Glycine max I1LQ57, Dolichyl-diphosphooligosaccharide--protein glycosyltransferase 48 kDa subunit

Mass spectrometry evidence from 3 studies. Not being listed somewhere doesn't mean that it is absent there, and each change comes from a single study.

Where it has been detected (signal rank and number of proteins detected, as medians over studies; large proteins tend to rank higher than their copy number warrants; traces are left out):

* leaf [no. 2300 of 7200 (1 study)]
* seed [no. 1700 of 3500 (1 study)]
* alternative protein food [no. 2200 of 4300 (1 study)]